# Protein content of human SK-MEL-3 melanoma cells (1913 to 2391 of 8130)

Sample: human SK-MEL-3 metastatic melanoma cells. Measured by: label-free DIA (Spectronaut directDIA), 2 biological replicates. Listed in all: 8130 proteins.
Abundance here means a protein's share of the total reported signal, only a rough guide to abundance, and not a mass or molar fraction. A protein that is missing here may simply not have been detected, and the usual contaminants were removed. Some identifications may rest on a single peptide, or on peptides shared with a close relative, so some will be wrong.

gene name,protein name,share (ppm)
BCS1L,Mitochondrial chaperone BCS1,93
SMARCA5,SWI/SNF-related matrix-associated actin-dependent regulator of chromatin subfamily A member 5,93
SRP54,Signal recognition particle subunit SRP54,93
AAR2,Protein AAR2 homolog,93
MRPL28,Large ribosomal subunit protein bL28m,92
ARHGEF6,Rho guanine nucleotide exchange factor 6,92
TNS3,Tensin-3,92
CZIB,CXXC motif containing zinc binding protein,92
PCNX3,Pecanex-like protein 3,92
YES1,Tyrosine-protein kinase Yes,92
SART1,U4/U6.U5 tri-snRNP-associated protein 1,92
ADGRL3,Adhesion G protein-coupled receptor L3,92
ATXN10,Ataxin-10,92
MRPS2,Small ribosomal subunit protein uS2m,92
ZMPSTE24,CAAX prenyl protease 1 homolog,92
NUP205,Nuclear pore complex protein Nup205,92
ADA,Adenosine deaminase,91
SNX6,Sorting nexin-6,91
BPNT1,"3'(2'),5'-bisphosphate nucleotidase 1",91
LRRFIP2,Leucine-rich repeat flightless-interacting protein 2,91
EEF1E1,Eukaryotic translation elongation factor 1 epsilon-1,91
OVCA2,Esterase OVCA2,91
MRPL47,Large ribosomal subunit protein uL29m,91
POLR2H,"DNA-directed RNA polymerases I, II, and III subunit RPABC3",91
RHOG,Rho-related GTP-binding protein RhoG,91
CDC5L,Cell division cycle 5-like protein,91
GTPBP4,GTP-binding protein 4,91
POLR1A,DNA-directed RNA polymerase I subunit RPA1,91
ASB14,Ankyrin repeat and SOCS box protein 14,91
UBE2O,(E3-independent) E2 ubiquitin-conjugating enzyme,91
RPL36AL,Ribosomal protein eL42-like,91
MTOR,Serine/threonine-protein kinase mTOR,91
PSME4,Proteasome activator complex subunit 4,91
DENR,Density-regulated protein,91
CMTR1,Cap-specific mRNA (nucleoside-2'-O-)-methyltransferase 1,91
HEXIM1,Protein HEXIM1,90
TMEM11,"Transmembrane protein 11, mitochondrial",90
ATXN2L,Ataxin-2-like protein,90
NFU1,"NFU1 iron-sulfur cluster scaffold homolog, mitochondrial",90
WDR91,WD repeat-containing protein 91,90
CCDC12,Coiled-coil domain-containing protein 12,90
TBC1D15,TBC1 domain family member 15,90
RABL6,Rab-like protein 6,90
SDAD1,Protein SDA1 homolog,90
DLGAP4,Disks large-associated protein 4,90
MOB4,MOB-like protein phocein,90
ITGA11,Integrin alpha-11,90
CCDC134,Coiled-coil domain-containing protein 134,90
WDR17,WD repeat-containing protein 17,90
DIAPH1,Protein diaphanous homolog 1,90
PREB,Guanine nucleotide-exchange factor SEC12,89
EMC2,ER membrane protein complex subunit 2,89
GNG7,Guanine nucleotide-binding protein G(I)/G(S)/G(O) subunit gamma-7,89
BTF3L4,Transcription factor BTF3 homolog 4,89
ITGAV,Integrin alpha-V,89
LACTB,"Serine beta-lactamase-like protein LACTB, mitochondrial",89
CDK1,Cyclin-dependent kinase 1,89
NXF1,Nuclear RNA export factor 1,89
NUP133,Nuclear pore complex protein Nup133,89
EXOSC2,Exosome complex component RRP4,89
KCTD15,BTB/POZ domain-containing protein KCTD15,89
SEC23A,Protein transport protein Sec23A,89
LNPK,Endoplasmic reticulum junction formation protein lunapark,89
TBRG4,FAST kinase domain-containing protein 4,89
TRIP6,Thyroid receptor-interacting protein 6,89
LRRC40,Leucine-rich repeat-containing protein 40,88
CHERP,Calcium homeostasis endoplasmic reticulum protein,88
EPHX1,Epoxide hydrolase 1,88
STIM1,Stromal interaction molecule 1,88
QKI,KH domain-containing RNA-binding protein QKI,88
SYAP1,Synapse-associated protein 1,88
ADSL,Adenylosuccinate lyase,88
COX19,Cytochrome c oxidase assembly protein COX19,88
RMDN1,Regulator of microtubule dynamics protein 1,88
PPT1,Palmitoyl-protein thioesterase 1,88
CAPN2,Calpain-2 catalytic subunit,88
PCNP,PEST proteolytic signal-containing nuclear protein,88
DHX30,ATP-dependent RNA helicase DHX30,88
SUGT1,Protein SGT1 homolog,88
TNPO2,Transportin-2,88
LSM4,U6 snRNA-associated Sm-like protein LSm4,88
CEPT1,Choline/ethanolaminephosphotransferase 1,88
CLIP1,CAP-Gly domain-containing linker protein 1,88
HDGFL3,Hepatoma-derived growth factor-related protein 3,88
HMGN5,High mobility group nucleosome-binding domain-containing protein 5,88
KYNU,Kynureninase,88
PLTP,Phospholipid transfer protein,87
MIEN1,Migration and invasion enhancer 1,87
COPS2,COP9 signalosome complex subunit 2,87
CNOT1,CCR4-NOT transcription complex subunit 1,87
ARPC1A,Actin-related protein 2/3 complex subunit 1A,87
JPT1,Jupiter microtubule associated homolog 1,87
ABRACL,Costars family protein ABRACL,87
NDUFB7,NADH dehydrogenase [ubiquinone] 1 beta subcomplex subunit 7,87
TBCD,Tubulin-specific chaperone D,87
OR11A1,Olfactory receptor 11A1,87
SAP30BP,SAP30-binding protein,87
TIMP2,Metalloproteinase inhibitor 2,87
STAM,Signal transducing adapter molecule 1,87
MRPL15,Large ribosomal subunit protein uL15m,87
SURF6,Surfeit locus protein 6,87
MRPS9,Small ribosomal subunit protein uS9m,87
NAA50,N-alpha-acetyltransferase 50,87
SRSF5,Serine/arginine-rich splicing factor 5,86
UBL5,Ubiquitin-like protein 5,86
SRRM1,Serine/arginine repetitive matrix protein 1,86
UBE4B,Ubiquitin conjugation factor E4 B,86
MAGT1,Dolichyl-diphosphooligosaccharide--protein glycosyltransferase subunit MAGT1,86
TOM1,Target of Myb1 membrane trafficking protein,86
NDRG3,Protein NDRG3,86
SERPINE2,Glia-derived nexin,86
MRPS6,Small ribosomal subunit protein bS6m,86
HIGD1A,"HIG1 domain family member 1A, mitochondrial",86
PPP5C,Serine/threonine-protein phosphatase 5,86
PRNP,Major prion protein,86
CNPY4,Protein canopy homolog 4,86
RFC2,Replication factor C subunit 2,86
PBK,Lymphokine-activated killer T-cell-originated protein kinase,85
EI24,Etoposide-induced protein 2.4 homolog,85
SMARCE1,SWI/SNF-related matrix-associated actin-dependent regulator of chromatin subfamily E member 1,85
DHRS2,"Dehydrogenase/reductase SDR family member 2, mitochondrial",85
NOP16,Nucleolar protein 16,85
JAGN1,Protein jagunal homolog 1,85
PPP1R7,Protein phosphatase 1 regulatory subunit 7,85
LSM7,U6 snRNA-associated Sm-like protein LSm7,85
FAM210B,"Protein FAM210B, mitochondrial",85
SLC30A7,Zinc transporter 7,85
ALDH6A1,"Methylmalonate-semialdehyde/malonate-semialdehyde dehydrogenase [acylating], mitochondrial",85
XPC,DNA repair protein complementing XP-C cells,85
FN1,Fibronectin,85
FAM136A,Protein FAM136A,85
MRE11,Double-strand break repair protein MRE11,85
PTPN11,Tyrosine-protein phosphatase non-receptor type 11,85
UBE2E2,Ubiquitin-conjugating enzyme E2 E2,85
ADISSP,Adipose-secreted signaling protein,85
RELA,Transcription factor p65,85
PTRH2,"Peptidyl-tRNA hydrolase 2, mitochondrial",84
NRBP1,Nuclear receptor-binding protein,84
PALLD,Palladin,84
NRAS,GTPase NRas,84
MRPL34,Large ribosomal subunit protein bL34m,84
SACM1L,Phosphatidylinositol-3-phosphatase SAC1,84
SDCBP2,Syntenin-2,84
RAE1,mRNA export factor RAE1,84
UTP4,U3 small nucleolar RNA-associated protein 4 homolog,84
PDLIM7,PDZ and LIM domain protein 7,84
CPT2,"Carnitine O-palmitoyltransferase 2, mitochondrial",84
AP3M2,AP-3 complex subunit mu-2,84
MGAT1,"Alpha-1,3-mannosyl-glycoprotein 2-beta-N-acetylglucosaminyltransferase",84
HCFC1,Host cell factor 1,84
EDC4,Enhancer of mRNA-decapping protein 4,84
ILK,Scaffold protein ILK,84
NFS1,Cysteine desulfurase,84
TRIM21,E3 ubiquitin-protein ligase TRIM21,83
MTSS1,Protein MTSS 1,83
D2HGDH,"D-2-hydroxyglutarate dehydrogenase, mitochondrial",83
MRPL58,Large ribosomal subunit protein mL62,83
MDN1,Midasin,83
KPNA4,Importin subunit alpha-3,83
CMC2,COX assembly mitochondrial protein 2 homolog,83
CAVIN3,Caveolae-associated protein 3,83
DCTD,Deoxycytidylate deaminase,83
NIBAN2,Protein Niban 2,83
NEDD4L,E3 ubiquitin-protein ligase NEDD4-like,83
PRPSAP2,Phosphoribosyl pyrophosphate synthase-associated protein 2,83
PIGK,GPI-anchor transamidase,83
IPO4,Importin-4,83
CLPB,Mitochondrial disaggregase,83
CBX4,E3 SUMO-protein ligase CBX4,83
MYOF,Myoferlin,83
ALDH4A1,"Delta-1-pyrroline-5-carboxylate dehydrogenase, mitochondrial",82
NTMT1,N-terminal Xaa-Pro-Lys N-methyltransferase 1,82
ROCK2,Rho-associated protein kinase 2,82
DRAP1,Dr1-associated corepressor,82
MAP2K6,Dual specificity mitogen-activated protein kinase kinase 6,82
NCEH1,Neutral cholesterol ester hydrolase 1,82
PSMB8,Proteasome subunit beta type-8,82
SLC2A1,"Solute carrier family 2, facilitated glucose transporter member 1",82
PNN,Pinin,82
SCAMP4,Secretory carrier-associated membrane protein 4,82
KTN1,Kinectin,82
SLC37A2,Glucose-6-phosphate exchanger SLC37A2,82
EIF4E2,Eukaryotic translation initiation factor 4E type 2,82
AGPAT1,1-acyl-sn-glycerol-3-phosphate acyltransferase alpha,82
PCBP3,Poly(rC)-binding protein 3,82
HK2,Hexokinase-2,82
XPO5,Exportin-5,82
MPC2,Mitochondrial pyruvate carrier 2,82
SCYL1,N-terminal kinase-like protein,82
CDK11A,Cyclin-dependent kinase 11A,81
MRPS18A,Large ribosomal subunit protein mL66,81
UGDH,UDP-glucose 6-dehydrogenase,81
MRPL2,Large ribosomal subunit protein uL2m,81
LAMB1,Laminin subunit beta-1,81
CPD,Carboxypeptidase D,81
RNASET2,Ribonuclease T2,81
TIMM8B,Mitochondrial import inner membrane translocase subunit Tim8 B,81
GLTP,Glycolipid transfer protein,81
CAV1,Caveolin-1,81
MANSC4,MANSC domain-containing protein 4,81
AARS2,"Alanine--tRNA ligase, mitochondrial",81
NDUFS4,"NADH dehydrogenase [ubiquinone] iron-sulfur protein 4, mitochondrial",81
BLTP2,Bridge-like lipid transfer protein family member 2,81
SMC3,Structural maintenance of chromosomes protein 3,81
PALS2,Protein PALS2,81
MT-ND4,NADH-ubiquinone oxidoreductase chain 4,81
CSTF1,Cleavage stimulation factor subunit 1,81
UBE3C,Ubiquitin-protein ligase E3C,81
ANKRD17,Ankyrin repeat domain-containing protein 17,81
DBT,"Lipoamide acyltransferase component of branched-chain alpha-keto acid dehydrogenase complex, mitochondrial",81
PHF6,PHD finger protein 6,81
ERLIN1,Erlin-1,81
EML4,Echinoderm microtubule-associated protein-like 4,81
EXOC4,Exocyst complex component 4,81
ARL6IP1,ADP-ribosylation factor-like protein 6-interacting protein 1,81
POFUT2,GDP-fucose protein O-fucosyltransferase 2,81
PRPF31,U4/U6 small nuclear ribonucleoprotein Prp31,81
GIGYF2,GRB10-interacting GYF protein 2,80
PBXIP1,Pre-B-cell leukemia transcription factor-interacting protein 1,80
CASP3,Caspase-3,80
AMDHD2,N-acetylglucosamine-6-phosphate deacetylase,80
GTF2B,Transcription initiation factor IIB,80
RIC8A,Chaperone Ric-8A,80
NTPCR,Cancer-related nucleoside-triphosphatase,80
PARN,Poly(A)-specific ribonuclease PARN,80
METTL3,N(6)-adenosine-methyltransferase catalytic subunit METTL3,80
CCAR1,Cell division cycle and apoptosis regulator protein 1,80
GIT1,ARF GTPase-activating protein GIT1,80
CD151,CD151 antigen,80
PLCH1,"1-phosphatidylinositol 4,5-bisphosphate phosphodiesterase eta-1",80
POLDIP2,Polymerase delta-interacting protein 2,80
OSTC,Oligosaccharyltransferase complex subunit OSTC,80
NOL9,Polynucleotide 5'-hydroxyl-kinase NOL9,80
RNF123,E3 ubiquitin-protein ligase RNF123,80
NDUFA6,NADH dehydrogenase [ubiquinone] 1 alpha subcomplex subunit 6,80
VPS11,Vacuolar protein sorting-associated protein 11 homolog,80
SKIC2,Superkiller complex protein 2,80
RAB5C,Ras-related protein Rab-5C,80
SCO1,"Protein SCO1 homolog, mitochondrial",80
ARF6,ADP-ribosylation factor 6,79
SERF2,Small EDRK-rich factor 2,79
HPCAL1,Hippocalcin-like protein 1,79
MICOS13,MICOS complex subunit MIC13,79
PHLDB2,Pleckstrin homology-like domain family B member 2,79
PFDN5,Prefoldin subunit 5,79
THYN1,Thymocyte nuclear protein 1,79
USP7,Ubiquitin carboxyl-terminal hydrolase 7,79
SEC23B,Protein transport protein Sec23B,79
NIFK,MKI67 FHA domain-interacting nucleolar phosphoprotein,79
SARS2,"Serine--tRNA ligase, mitochondrial",79
PWP1,Periodic tryptophan protein 1 homolog,79
CLASP1,CLIP-associating protein 1,78
RABAC1,Prenylated Rab acceptor protein 1,78
DIS3,Exosome complex exonuclease RRP44,78
MRRF,"Ribosome-recycling factor, mitochondrial",78
LANCL2,LanC-like protein 2,78
VPS53,Vacuolar protein sorting-associated protein 53 homolog,78
USP44,Ubiquitin carboxyl-terminal hydrolase 44,78
GNL1,Guanine nucleotide-binding protein-like 1,78
NDUFAF3,NADH dehydrogenase [ubiquinone] 1 alpha subcomplex assembly factor 3,78
UTRN,Utrophin,78
MAPK3,Mitogen-activated protein kinase 3,78
TPD52,Tumor protein D52,78
PRRC1,Protein PRRC1,78
CLPX,"ATP-dependent clpX-like chaperone, mitochondrial",78
TOMM5,Mitochondrial import receptor subunit TOM5 homolog,78
PPID,Peptidyl-prolyl cis-trans isomerase D,78
DR1,Protein Dr1,78
TXN2,"Thioredoxin, mitochondrial",78
PDPR,"Pyruvate dehydrogenase phosphatase regulatory subunit, mitochondrial",78
NDUFA3,NADH dehydrogenase [ubiquinone] 1 alpha subcomplex subunit 3,78
ATP5MJ,"ATP synthase F(0) complex subunit j, mitochondrial",78
SCAF4,SR-related and CTD-associated factor 4,78
LARP7,La-related protein 7,77
THEM4,Acyl-coenzyme A thioesterase THEM4,77
TGOLN2,Trans-Golgi network integral membrane protein 2,77
MRPL4,Large ribosomal subunit protein uL4m,77
GOLM1,Golgi membrane protein 1,77
VWA3B,von Willebrand factor A domain-containing protein 3B,77
MRPL55,Large ribosomal subunit protein mL55,77
ABCF3,ATP-binding cassette sub-family F member 3,77
IFI27L2,Interferon alpha-inducible protein 27-like protein 2,77
MTMR6,"Phosphatidylinositol-3,5-bisphosphate 3-phosphatase MTMR6",77
CIAO1,Probable cytosolic iron-sulfur protein assembly protein CIAO1,77
GPR143,G-protein coupled receptor 143,77
MTREX,Exosome RNA helicase MTR4,77
LZTS1,Leucine zipper putative tumor suppressor 1,77
MYCBP,c-Myc-binding protein,77
MEPCE,7SK snRNA methylphosphate capping enzyme,77
EIF2B2,Translation initiation factor eIF2B subunit beta,77
CCDC124,Coiled-coil domain-containing protein 124,77
YARS2,"Tyrosine--tRNA ligase, mitochondrial",77
SEPTIN6,Septin-6,77
ERG28,Ergosterol biosynthetic protein 28 homolog,77
ALG1,Chitobiosyldiphosphodolichol beta-mannosyltransferase,77
ECI2,Enoyl-CoA delta isomerase 2,77
FAM210A,Protein FAM210A,76
IMP3,U3 small nucleolar ribonucleoprotein protein IMP3,76
FUNDC2,FUN14 domain-containing protein 2,76
FARP2,"FERM, ARHGEF and pleckstrin domain-containing protein 2",76
VMP1,Vacuole membrane protein 1,76
HINT2,Adenosine 5'-monophosphoramidase HINT2,76
RSU1,Ras suppressor protein 1,76
CRAT,Carnitine O-acetyltransferase,76
RRP12,RRP12-like protein,76
TRNT1,"CCA tRNA nucleotidyltransferase 1, mitochondrial",76
PLS1,Plastin-1,76
YTHDF1,YTH domain-containing family protein 1,76
CHORDC1,Cysteine and histidine-rich domain-containing protein 1,76
SNX17,Sorting nexin-17,76
XPNPEP1,Xaa-Pro aminopeptidase 1,76
CD9,CD9 antigen,76
TBC1D25,TBC1 domain family member 25,76
TMED2,Transmembrane emp24 domain-containing protein 2,76
UBA6,Ubiquitin-like modifier-activating enzyme 6,76
TBL3,Transducin beta-like protein 3,76
GGA3,ADP-ribosylation factor-binding protein GGA3,76
DERL2,Derlin-2,76
MRPL14,Large ribosomal subunit protein uL14m,76
GTF3C4,General transcription factor 3C polypeptide 4,75
WDR18,WD repeat-containing protein 18,75
PYM1,Partner of Y14 and mago,75
SYNGR1,Synaptogyrin-1,75
BPNT2,"Golgi-resident adenosine 3',5'-bisphosphate 3'-phosphatase",75
VPS25,Vacuolar protein-sorting-associated protein 25,75
SERPINB6,Serpin B6,75
MRPS23,Small ribosomal subunit protein mS23,75
NUP43,Nucleoporin Nup43,75
C4BPA,C4b-binding protein alpha chain,75
LZIC,Protein LZIC,75
TIMMDC1,"Complex I assembly factor TIMMDC1, mitochondrial",75
AGFG1,Arf-GAP domain and FG repeat-containing protein 1,75
PURA,Transcriptional activator protein Pur-alpha,75
MYO1B,Unconventional myosin-Ib,75
HSPB8,Heat shock protein beta-8,75
NUP88,Nuclear pore complex protein Nup88,75
PRAF2,PRA1 family protein 2,75
RETREG3,Reticulophagy regulator 3,75
ETHE1,"Persulfide dioxygenase ETHE1, mitochondrial",75
COPS7B,COP9 signalosome complex subunit 7b,74
TAX1BP3,Tax1-binding protein 3,74
RNF31,E3 ubiquitin-protein ligase RNF31,74
IFT27,Intraflagellar transport protein 27 homolog,74
PARVA,Alpha-parvin,74
XPO7,Exportin-7,74
RAP2B,Ras-related protein Rap-2b,74
NCBP2,Nuclear cap-binding protein subunit 2,74
STUB1,E3 ubiquitin-protein ligase CHIP,74
LRRFIP1,Leucine-rich repeat flightless-interacting protein 1,74
VPS4A,Vacuolar protein sorting-associated protein 4A,74
GNAI3,Guanine nucleotide-binding protein G(i) subunit alpha-3,74
PPIE,Peptidyl-prolyl cis-trans isomerase E,74
GRHPR,Glyoxylate reductase/hydroxypyruvate reductase,74
SEC24A,Protein transport protein Sec24A,74
SEC23IP,SEC23-interacting protein,74
TSG101,Tumor susceptibility gene 101 protein,74
MRPL50,Large ribosomal subunit protein mL50,74
THOC2,THO complex subunit 2,74
NUP35,Nucleoporin NUP35,74
PELO,Protein pelota homolog,74
WDR3,WD repeat-containing protein 3,74
DDX19A,ATP-dependent RNA helicase DDX19A,74
EHD3,EH domain-containing protein 3,74
CNPY3,Protein canopy homolog 3,74
ARGLU1,Arginine and glutamate-rich protein 1,73
TRIM2,Tripartite motif-containing protein 2,73
AKT3,RAC-gamma serine/threonine-protein kinase,73
CSNK2A2,Casein kinase II subunit alpha',73
NCAM1,Neural cell adhesion molecule 1,73
CHMP2B,Charged multivesicular body protein 2b,73
VPS28,Vacuolar protein sorting-associated protein 28 homolog,73
NUP160,Nuclear pore complex protein Nup160,73
MPST,3-mercaptopyruvate sulfurtransferase,73
BUD23,18S rRNA (guanine-N(7))-methyltransferase,73
YIPF4,Protein YIPF4,73
ZPR1,Zinc finger protein ZPR1,73
OPA1,"Dynamin-like GTPase OPA1, mitochondrial",73
DDX24,ATP-dependent RNA helicase DDX24,73
SMN1,Survival motor neuron protein,73
RFC4,Replication factor C subunit 4,73
PSMD10,26S proteasome non-ATPase regulatory subunit 10,73
SLC1A5,Neutral amino acid transporter B(0),73
POLR2B,DNA-directed RNA polymerase II subunit RPB2,73
EDF1,Endothelial differentiation-related factor 1,73
SUPV3L1,"ATP-dependent RNA helicase SUPV3L1, mitochondrial",73
IL1RAP,Interleukin-1 receptor accessory protein,73
BRD4,Bromodomain-containing protein 4,73
ZC3H15,Zinc finger CCCH domain-containing protein 15,73
EXOSC4,Exosome complex component RRP41,73
ATAD1,Outer mitochondrial transmembrane helix translocase,73
MRPS15,Small ribosomal subunit protein uS15m,73
EMC6,ER membrane protein complex subunit 6,73
SNW1,SNW domain-containing protein 1,72
DYNLL2,"Dynein light chain 2, cytoplasmic",72
MOCS3,Adenylyltransferase and sulfurtransferase MOCS3,72
ELAPOR1,Endosome/lysosome-associated apoptosis and autophagy regulator 1,72
CARHSP1,Calcium-regulated heat-stable protein 1,72
ATP5F1E/ATP5F1EP2,"ATP synthase F(1) complex subunit epsilon, mitochondrial",72
PITRM1,"Presequence protease, mitochondrial",72
LCMT1,Leucine carboxyl methyltransferase 1,72
SNTB2,Beta-2-syntrophin,72
G6PC3,Glucose-6-phosphatase 3,72
FMC1,Protein FMC1 homolog,72
PPP6R3,Serine/threonine-protein phosphatase 6 regulatory subunit 3,72
KDELR2,ER lumen protein-retaining receptor 2,72
PPP2CA,Serine/threonine-protein phosphatase 2A catalytic subunit alpha isoform,72
SHC1,SHC-transforming protein 1,72
MTX2,Metaxin-2,72
KHNYN,Protein KHNYN,72
BID,BH3-interacting domain death agonist,72
CYB561A3,Lysosomal membrane ascorbate-dependent ferrireductase CYB561A3,71
DDI2,Protein DDI1 homolog 2,71
CLPP,"ATP-dependent Clp protease proteolytic subunit, mitochondrial",71
L1CAM,Neural cell adhesion molecule L1,71
BOD1L1,Biorientation of chromosomes in cell division protein 1-like 1,71
EDC3,Enhancer of mRNA-decapping protein 3,71
USP10,Ubiquitin carboxyl-terminal hydrolase 10,71
PICALM,Phosphatidylinositol-binding clathrin assembly protein,71
LNPEP,Leucyl-cystinyl aminopeptidase,71
TRMT61A,tRNA (adenine(58)-N(1))-methyltransferase catalytic subunit TRMT61A,71
FKBP15,FK506-binding protein 15,71
DIP2B,Disco-interacting protein 2 homolog B,71
FAR1,Fatty acyl-CoA reductase 1,71
TMEM230,Transmembrane protein 230,71
NUP54,Nucleoporin p54,71
ITPR2,"Inositol 1,4,5-trisphosphate-gated calcium channel ITPR2",71
IFIT1,Antiviral innate immune response effector IFIT1,71
ZGPAT,Zinc finger CCCH-type with G patch domain-containing protein,71
SNX4,Sorting nexin-4,71
AATF,Protein AATF,71
MCAT,"Malonyl-CoA-acyl carrier protein transacylase, mitochondrial",71
POLE3,DNA polymerase epsilon subunit 3,71
CHAF1A,Chromatin assembly factor 1 subunit A,71
HAX1,HCLS1-associated protein X-1,71
SLIRP,"SRA stem-loop-interacting RNA-binding protein, mitochondrial",71
AKT1,RAC-alpha serine/threonine-protein kinase,71
ARL2,ADP-ribosylation factor-like protein 2,70
EML2,Echinoderm microtubule-associated protein-like 2,70
DDRGK1,DDRGK domain-containing protein 1,70
GHITM,Growth hormone-inducible transmembrane protein,70
UFL1,E3 UFM1-protein ligase 1,70
RBM28,RNA-binding protein 28,70
MYO18A,Unconventional myosin-XVIIIa,70
DHRS4,Dehydrogenase/reductase SDR family member 4,70
TCERG1,Transcription elongation regulator 1,70
TSPAN6,Tetraspanin-6,70
SMARCC2,SWI/SNF complex subunit SMARCC2,70
SAFB2,Scaffold attachment factor B2,70
PGM3,Phosphoacetylglucosamine mutase,70
NOP10,H/ACA ribonucleoprotein complex subunit 3,70
MCFD2,Multiple coagulation factor deficiency protein 2,70
PDP1,"[Pyruvate dehydrogenase [acetyl-transferring]]-phosphatase 1, mitochondrial",70
TMEM123,Porimin,70
MOCS1,Molybdenum cofactor biosynthesis protein 1,70
EEA1,Early endosome antigen 1,70
RBM4,RNA-binding protein 4,70
MRPL1,Large ribosomal subunit protein uL1m,70
TST,Thiosulfate sulfurtransferase,70
ARSA,Arylsulfatase A,70
LMAN2L,VIP36-like protein,70
SH3GLB1,Endophilin-B1,70
PPP1R12A,Protein phosphatase 1 regulatory subunit 12A,70
OSTF1,Osteoclast-stimulating factor 1,69
NES,Nestin,69
ZNRD2,Protein ZNRD2,69
MX1,Interferon-induced GTP-binding protein Mx1,69
CPSF7,Cleavage and polyadenylation specificity factor subunit 7,69
CT45A8/CT45A9/CT45A2,Cancer/testis antigen family 45 member A8,69
LMCD1,LIM and cysteine-rich domains protein 1,69
UTP15,U3 small nucleolar RNA-associated protein 15 homolog,69
ELAC2,Zinc phosphodiesterase ELAC protein 2,69
SPNS1,Protein spinster homolog 1,69
NUP214,Nuclear pore complex protein Nup214,69
FLOT2,Flotillin-2,69
GLRX5,"Glutaredoxin-related protein 5, mitochondrial",69
MTCH1,Mitochondrial carrier homolog 1,69
NUP62,Nuclear pore glycoprotein p62,69
PLPP2,Phospholipid phosphatase 2,69
HTT,Huntingtin,69